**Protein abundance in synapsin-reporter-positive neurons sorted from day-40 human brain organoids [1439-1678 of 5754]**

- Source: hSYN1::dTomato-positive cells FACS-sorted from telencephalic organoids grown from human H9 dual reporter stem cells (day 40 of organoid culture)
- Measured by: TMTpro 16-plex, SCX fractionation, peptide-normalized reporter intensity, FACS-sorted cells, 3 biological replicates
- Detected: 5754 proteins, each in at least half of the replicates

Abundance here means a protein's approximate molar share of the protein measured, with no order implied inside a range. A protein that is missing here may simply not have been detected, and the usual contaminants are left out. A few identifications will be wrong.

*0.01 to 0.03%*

| gene | accession | description |
| --- | --- | --- |
| ACBD7 | Q8N6N7 | Acyl-CoA-binding domain-containing protein 7 |
| ACOT13 | Q9NPJ3 | Acyl-coenzyme A thioesterase 13 |
| ACP2 | P11117 | Lysosomal acid phosphatase |
| ACTL6A | O96019 | Actin-like protein 6A |
| ADPRS | Q9NX46 | ADP-ribosylhydrolase ARH3 |
| ADSL | P30566 | Adenylosuccinate lyase |
| ADSS2 | P30520 | Adenylosuccinate synthetase isozyme 2 |
| AFG3L2 | Q9Y4W6 | Mitochondrial inner membrane m-AAA protease component AFG3L2 |
| AGPAT4 | Q9NRZ5 | 1-acyl-sn-glycerol-3-phosphate acyltransferase delta |
| AIMP2 | Q13155 | Aminoacyl tRNA synthase complex-interacting multifunctional protein 2 |
| ALDH4A1 | P30038 | Delta-1-pyrroline-5-carboxylate dehydrogenase, mitochondrial |
| ALDH6A1 | Q02252 | Methylmalonate-semialdehyde/malonate-semialdehyde dehydrogenase [acylating], mitochondrial |
| AP1G1 | O43747 | AP-1 complex subunit gamma-1 |
| AP2B1 | P63010 | AP-2 complex subunit beta |
| AP3S1 | Q92572 | AP-3 complex subunit sigma-1 |
| APEH | P13798 | Acylamino-acid-releasing enzyme |
| APOO | Q9BUR5 | MICOS complex subunit MIC26 |
| APRT | P07741 | Adenine phosphoribosyltransferase |
| ARID1A | O14497 | AT-rich interactive domain-containing protein 1A |
| ARMCX3 | Q9UH62 | Armadillo repeat-containing X-linked protein 3 |
| ATP1A3 | P13637 | Sodium/potassium-transporting ATPase subunit alpha-3 |
| BDH2 | Q9BUT1 | Dehydrogenase/reductase SDR family member 6 |
| BPNT1 | O95861 | 3'(2'),5'-bisphosphate nucleotidase 1 |
| C1D | Q13901 | Nuclear nucleic acid-binding protein C1D |
| CAP2 | P40123 | Adenylyl cyclase-associated protein 2 |
| CD2BP2 | O95400 | CD2 antigen cytoplasmic tail-binding protein 2 |
| CD99 | P14209 | CD99 antigen |
| CDS2 | O95674 | Phosphatidate cytidylyltransferase 2 |
| CELF3 | Q5SZQ8 | CUGBP Elav-like family member 3 |
| CHERP | Q8IWX8 | Calcium homeostasis endoplasmic reticulum protein |
| CHMP2A | O43633 | Charged multivesicular body protein 2a |
| CHMP4A | Q9BY43 | Charged multivesicular body protein 4a |
| CIAPIN1 | Q6FI81 | Anamorsin |
| CKAP5 | Q14008 | Cytoskeleton-associated protein 5 |
| CLASP2 | O75122 | CLIP-associating protein 2 |
| CNOT3 | O75175 | CCR4-NOT transcription complex subunit 3 |
| CNP | P09543 | 2',3'-cyclic-nucleotide 3'-phosphodiesterase |
| COPS3 | Q9UNS2 | COP9 signalosome complex subunit 3 |
| COPS7B | Q9H9Q2 | COP9 signalosome complex subunit 7b |
| CORO1B | Q9BR76 | Coronin-1B |
| CORO7 | P57737 | Coronin-7 |
| CREB1 | P16220 | Cyclic AMP-responsive element-binding protein 1 |
| CRYZL1 | O95825 | Quinone oxidoreductase-like protein 1 |
| CSTF3 | Q12996 | Cleavage stimulation factor subunit 3 |
| CUL1 | Q13616 | Cullin-1 |
| CUL4B | Q13620 | Cullin-4B |
| DFFA | O00273 | DNA fragmentation factor subunit alpha |
| DNAJC19 | Q96DA6 | Mitochondrial import inner membrane translocase subunit TIM14 |
| DNPH1 | O43598 | 5-hydroxymethyl-dUMP N-hydrolase |
| DPM3 | Q9P2X0 | Dolichol-phosphate mannosyltransferase subunit 3 |
| DRG1 | Q9Y295 | Developmentally-regulated GTP-binding protein 1 |
| EEA1 | Q15075 | Early endosome antigen 1 |
| EFHD2 | Q96C19 | EF-hand domain-containing protein D2 |
| EIF2B3 | Q9NR50 | Translation initiation factor eIF2B subunit gamma |
| ELAVL4 | P26378 | ELAV-like protein 4 |
| ERGIC1 | Q969X5 | Endoplasmic reticulum-Golgi intermediate compartment protein 1 |
| EXOSC8 | Q96B26 | Exosome complex component RRP43 |
| FADS2 | O95864 | Acyl-CoA 6-desaturase |
| FAM162A | Q96A26 | Protein FAM162A |
| FAM168A | Q92567 | Protein FAM168A |
| FAM169A | Q9Y6X4 | Soluble lamin-associated protein of 75 kDa |
| FIP1L1 | Q6UN15 | Pre-mRNA 3'-end-processing factor FIP1 |
| FLNA | P21333 | Filamin-A |
| FLYWCH2 | Q96CP2 | FLYWCH family member 2 |
| FMR1 | Q06787 | Fragile X messenger ribonucleoprotein 1 |
| FN3KRP | Q9HA64 | Ketosamine-3-kinase |
| FNBP1L | Q5T0N5 | Formin-binding protein 1-like |
| FXR1 | P51114 | RNA-binding protein FXR1 |
| FXR2 | P51116 | RNA-binding protein FXR2 |
| GALK1 | P51570 | Galactokinase |
| GAR1 | Q9NY12 | H/ACA ribonucleoprotein complex subunit 1 |
| GART | P22102 | Trifunctional purine biosynthetic protein adenosine-3 |
| GATAD2B | Q8WXI9 | Transcriptional repressor p66-beta |
| GCSH | P23434 | Glycine cleavage system H protein, mitochondrial |
| GLRX3 | O76003 | Glutaredoxin-3 |
| GNPDA1 | P46926 | Glucosamine-6-phosphate deaminase 1 |
| GORASP2 | Q9H8Y8 | Golgi reassembly-stacking protein 2 |
| GPHN | Q9NQX3 | Gephyrin |
| GSK3A | P49840 | Glycogen synthase kinase-3 alpha |
| GSS | P48637 | Glutathione synthetase |
| GSTA4 | O15217 | Glutathione S-transferase A4 |
| GTPBP1 | O00178 | GTP-binding protein 1 |
| HARS1 | P12081 | Histidine--tRNA ligase, cytoplasmic |
| HDLBP | Q00341 | Vigilin |
| HMBS | P08397 | Porphobilinogen deaminase |
| HOOK3 | Q86VS8 | Protein Hook homolog 3 |
| HPRT1 | P00492 | Hypoxanthine-guanine phosphoribosyltransferase |
| IDH3B | O43837 | Isocitrate dehydrogenase [NAD] subunit beta, mitochondrial |
| IFT27 | Q9BW83 | Intraflagellar transport protein 27 homolog |
| IRF2BPL | Q9H1B7 | Probable E3 ubiquitin-protein ligase IRF2BPL |
| ISY1 | Q9ULR0 | Pre-mRNA-splicing factor ISY1 homolog |
| IVD | P26440 | Isovaleryl-CoA dehydrogenase, mitochondrial |
| KBTBD11 | O94819 | Kelch repeat and BTB domain-containing protein 11 |
| KHDRBS2 | Q5VWX1 | KH domain-containing, RNA-binding, signal transduction-associated protein 2 |
| KPNA4 | O00629 | Importin subunit alpha-3 |
| LAMC1 | P11047 | Laminin subunit gamma-1 |
| LANCL2 | Q9NS86 | LanC-like protein 2 |
| LETM1 | O95202 | Mitochondrial proton/calcium exchanger protein |
| LHPP | Q9H008 | Phospholysine phosphohistidine inorganic pyrophosphate phosphatase |
| LIG3 | P49916 | DNA ligase 3 |
| LY6H | O94772 | Lymphocyte antigen 6H |
| LYRM2 | Q9NU23 | LYR motif-containing protein 2 |
| LYRM4 | Q9HD34 | LYR motif-containing protein 4 |
| MAPK3 | P27361 | Mitogen-activated protein kinase 3 |
| MBD3 | O95983 | Methyl-CpG-binding domain protein 3 |
| MCM5 | P33992 | DNA replication licensing factor MCM5 |
| MCRIP1 | C9JLW8 | Mapk-regulated corepressor-interacting protein 1 |
| MCU | Q8NE86 | Calcium uniporter protein, mitochondrial |
| MGST3 | O14880 | Glutathione S-transferase 3, mitochondrial |
| MICOS13 | Q5XKP0 | MICOS complex subunit MIC13 |
| MID1 | O15344 | E3 ubiquitin-protein ligase Midline-1 |
| MMUT | P22033 | Methylmalonyl-CoA mutase, mitochondrial |
| MORF4L2 | Q15014 | Mortality factor 4-like protein 2 |
| MPST | P25325 | 3-mercaptopyruvate sulfurtransferase |
| MRPL1 | Q9BYD6 | Large ribosomal subunit protein uL1m |
| MRPL18 | Q9H0U6 | Large ribosomal subunit protein uL18m |
| MRPL22 | Q9NWU5 | Large ribosomal subunit protein uL22m |
| MRPL53 | Q96EL3 | Large ribosomal subunit protein mL53 |
| MRPS26 | Q9BYN8 | Small ribosomal subunit protein mS26 |
| MRPS6 | P82932 | Small ribosomal subunit protein bS6m |
| MSI2 | Q96DH6 | RNA-binding protein Musashi homolog 2 |
| MTREX | P42285 | Exosome RNA helicase MTR4 |
| MYH9 | P35579 | Myosin-9 |
| MYO6 | Q9UM54 | Unconventional myosin-VI |
| NAA15 | Q9BXJ9 | N-alpha-acetyltransferase 15, NatA auxiliary subunit |
| NAGK | Q9UJ70 | N-acetyl-D-glucosamine kinase |
| NAMPT | P43490 | Nicotinamide phosphoribosyltransferase |
| NCKAP1 | Q9Y2A7 | Nck-associated protein 1 |
| NDRG2 | Q9UN36 | Protein NDRG2 |
| NDRG3 | Q9UGV2 | Protein NDRG3 |
| NDUFAF2 | Q8N183 | NADH dehydrogenase [ubiquinone] 1 alpha subcomplex assembly factor 2 |
| NELFA | Q9H3P2 | Negative elongation factor A |
| NLN | Q9BYT8 | Neurolysin, mitochondrial |
| NOL7 | Q9UMY1 | U3 small nucleolar RNA-associated protein NOL7 |
| NUDCD2 | Q8WVJ2 | NudC domain-containing protein 2 |
| NUDT1 | P36639 | Oxidized purine nucleoside triphosphate hydrolase |
| NUDT2 | P50583 | Bis(5'-nucleosyl)-tetraphosphatase [asymmetrical] |
| NUP214 | P35658 | Nuclear pore complex protein Nup214 |
| NUP54 | Q7Z3B4 | Nucleoporin p54 |
| OARD1 | Q9Y530 | ADP-ribose glycohydrolase OARD1 |
| OGDH | Q02218 | 2-oxoglutarate dehydrogenase complex component E1 |
| OGT | O15294 | UDP-N-acetylglucosamine--peptide N-acetylglucosaminyltransferase 110 kDa subunit |
| OSBP | P22059 | Oxysterol-binding protein 1 |
| OXSR1 | O95747 | Serine/threonine-protein kinase OSR1 |
| PAK1 | Q13153 | Serine/threonine-protein kinase PAK 1 |
| PAXX | Q9BUH6 | Protein PAXX |
| PCSK1N | Q9UHG2 | ProSAAS |
| PEPD | P12955 | Xaa-Pro dipeptidase |
| PKIA | P61925 | cAMP-dependent protein kinase inhibitor alpha |
| PLAA | Q9Y263 | Phospholipase A-2-activating protein |
| PLIN3 | O60664 | Perilipin-3 |
| PLPBP | O94903 | Pyridoxal phosphate homeostasis protein |
| POLB | P06746 | DNA polymerase beta |
| POLR2A | P24928 | DNA-directed RNA polymerase II subunit RPB1 |
| POMK | Q9H5K3 | Protein O-mannose kinase |
| PPM1B | O75688 | Protein phosphatase 1B |
| PPP2R5E | Q16537 | Serine/threonine-protein phosphatase 2A 56 kDa regulatory subunit epsilon isoform |
| PRCC | Q92733 | Proline-rich protein PRCC |
| PRKAR1A | P10644 | cAMP-dependent protein kinase type I-alpha regulatory subunit |
| PRPF38B | Q5VTL8 | Pre-mRNA-splicing factor 38B |
| PRRC1 | Q96M27 | Protein PRRC1 |
| PUM1 | Q14671 | Pumilio homolog 1 |
| QDPR | P09417 | Dihydropteridine reductase |
| QKI | Q96PU8 | KH domain-containing RNA-binding protein QKI |
| QPRT | Q15274 | Nicotinate-nucleotide pyrophosphorylase [carboxylating] |
| RAB24 | Q969Q5 | Ras-related protein Rab-24 |
| RAB5A | P20339 | Ras-related protein Rab-5A |
| RABL3 | Q5HYI8 | Rab-like protein 3 |
| RAD23A | P54725 | UV excision repair protein RAD23 homolog A |
| RAP1GDS1 | P52306 | Rap1 GTPase-GDP dissociation stimulator 1 |
| RBM12B | Q8IXT5 | RNA-binding protein 12B |
| RBM42 | Q9BTD8 | RNA-binding protein 42 |
| RIDA | P52758 | 2-iminobutanoate/2-iminopropanoate deaminase |
| RPA2 | P15927 | Replication protein A 32 kDa subunit |
| RSF1 | Q96T23 | Remodeling and spacing factor 1 |
| RSRC2 | Q7L4I2 | Arginine/serine-rich coiled-coil protein 2 |
| SAFB2 | Q14151 | Scaffold attachment factor B2 |
| SAMM50 | Q9Y512 | Sorting and assembly machinery component 50 homolog |
| SAR1A | Q9NR31 | Small COPII coat GTPase SAR1A |
| SARM1 | Q6SZW1 | NAD(+) hydrolase SARM1 |
| SCAF4 | O95104 | SR-related and CTD-associated factor 4 |
| SEC24C | P53992 | Protein transport protein Sec24C |
| SEPTIN9 | Q9UHD8 | Septin-9 |
| SH3GL1 | Q99961 | Endophilin-A2 |
| SLC25A12 | O75746 | Electrogenic aspartate/glutamate antiporter SLC25A12, mitochondrial |
| SMAD4 | Q13485 | Mothers against decapentaplegic homolog 4 |
| SMARCC1 | Q92922 | SWI/SNF complex subunit SMARCC1 |
| SNRNP27 | Q8WVK2 | U4/U6.U5 small nuclear ribonucleoprotein 27 kDa protein |
| SNX27 | Q96L92 | Sorting nexin-27 |
| SON | P18583 | Protein SON |
| SP4 | Q02446 | Transcription factor Sp4 |
| SRM | P19623 | Spermidine synthase |
| SRRM1 | Q8IYB3 | Serine/arginine repetitive matrix protein 1 |
| SSBP3 | Q9BWW4 | Single-stranded DNA-binding protein 3 |
| STAU1 | O95793 | Double-stranded RNA-binding protein Staufen homolog 1 |
| STAU2 | Q9NUL3 | Double-stranded RNA-binding protein Staufen homolog 2 |
| STEEP1 | Q9H5V9 | STING ER exit protein |
| STMN2 | Q93045 | Stathmin-2 |
| STX12 | Q86Y82 | Syntaxin-12 |
| SUPT5H | O00267 | Transcription elongation factor SPT5 |
| SUPT6H | Q7KZ85 | Transcription elongation factor SPT6 |
| SYAP1 | Q96A49 | Synapse-associated protein 1 |
| SYF2 | O95926 | Pre-mRNA-splicing factor SYF2 |
| SYN1 | P17600 | Synapsin-1 |
| SYNE2 | Q8WXH0 | Nesprin-2 |
| SYT1 | P21579 | Synaptotagmin-1 |
| TARS1 | P26639 | Threonine--tRNA ligase 1, cytoplasmic |
| TBC1D24 | Q9ULP9 | TBC1 domain family member 24 |
| TCEAL2 | Q9H3H9 | Transcription elongation factor A protein-like 2 |
| TCEAL4 | Q96EI5 | Transcription elongation factor A protein-like 4 |
| THOC1 | Q96FV9 | THO complex subunit 1 |
| THOC3 | Q96J01 | THO complex subunit 3 |
| THOP1 | P52888 | Thimet oligopeptidase |
| TIAL1 | Q01085 | Nucleolysin TIAR |
| TIMM10 | P62072 | Mitochondrial import inner membrane translocase subunit Tim10 |
| TIMM44 | O43615 | Mitochondrial import inner membrane translocase subunit TIM44 |
| TMED4 | Q7Z7H5 | Transmembrane emp24 domain-containing protein 4 |
| TMED7 | Q9Y3B3 | Transmembrane emp24 domain-containing protein 7 |
| TMED9 | Q9BVK6 | Transmembrane emp24 domain-containing protein 9 |
| TMEM43 | Q9BTV4 | Transmembrane protein 43 |
| TOX4 | O94842 | TOX high mobility group box family member 4 |
| TRAPPC1 | Q9Y5R8 | Trafficking protein particle complex subunit 1 |
| TRIM2 | Q9C040 | Tripartite motif-containing protein 2 |
| TSG101 | Q99816 | Tumor susceptibility gene 101 protein |
| TTC1 | Q99614 | Tetratricopeptide repeat protein 1 |
| TTLL12 | Q14166 | Tubulin--tyrosine ligase-like protein 12 |
| UBA6 | A0AVT1 | Ubiquitin-like modifier-activating enzyme 6 |
| UBE2D1 | P51668 | Ubiquitin-conjugating enzyme E2 D1 |
| UCHL3 | P15374 | Ubiquitin carboxyl-terminal hydrolase isozyme L3 |
| UFD1 | Q92890 | Ubiquitin recognition factor in ER-associated degradation protein 1 |
| UPF1 | Q92900 | Regulator of nonsense transcripts 1 |
| UPF3B | Q9BZI7 | Regulator of nonsense transcripts 3B |
| VPS72 | Q15906 | Vacuolar protein sorting-associated protein 72 homolog |
| WASF1 | Q92558 | Actin-binding protein WASF1 |
| WDR77 | Q9BQA1 | Methylosome protein WDR77 |
| WTAP | Q15007 | Pre-mRNA-splicing regulator WTAP |
| XPNPEP1 | Q9NQW7 | Xaa-Pro aminopeptidase 1 |
| ZC3H15 | Q8WU90 | Zinc finger CCCH domain-containing protein 15 |
| ZC3H18 | Q86VM9 | Zinc finger CCCH domain-containing protein 18 |
| ZCCHC17 | Q9NP64 | Zinc finger CCHC domain-containing protein 17 |